# guaB (Inosine-5'-monophosphate dehydrogenase (IMP dehydrogenase) (IMPD) (IMPDH) (EC 1.1.1.205)) in Bacteroides thetaiotaomicron

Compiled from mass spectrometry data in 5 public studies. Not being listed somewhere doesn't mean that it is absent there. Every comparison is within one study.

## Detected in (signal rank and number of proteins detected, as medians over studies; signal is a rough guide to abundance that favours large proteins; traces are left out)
- cultured cells (Bacteroides thetaiotaomicron with Agathobacter rectalis) [no. 55 of 2000 (1 study)]
- cultured cells [no. 88 of 1900 (4 studies, 42 to 130)]

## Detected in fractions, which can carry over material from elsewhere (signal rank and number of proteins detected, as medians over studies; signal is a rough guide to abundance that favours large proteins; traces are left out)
- cultured cells, membranes [no. 180 of 3200 (1 study)]

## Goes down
- Bacteroides thetaiotaomicron VPI-5482 cultures in minimal medium | egg-white protein vs glucose as sole carbon source | 2.2x (n=3)
- Bacteroides thetaiotaomicron VPI-5482 cultures in minimal medium | mucin vs glucose as sole carbon source | 1.8x (n=3)
- Bacteroides thetaiotaomicron VPI-5482 cultures in minimal medium | soy protein vs glucose as sole carbon source | 1.7x (n=3)
- Bacteroides thetaiotaomicron VPI-5482 cultures in minimal medium | egg-white protein vs yeast protein as sole carbon source | 1.9x (n=4)
- total membrane fraction of Bacteroides thetaiotaomicron VPI-5482 cultured anaerobically in rich medium | bamH deletion vs wild type | 2.4x (n=3)
- whole cells of Bacteroides thetaiotaomicron VPI-5482 | rokA (glucokinase) deletion vs wild type | 2x (n=5)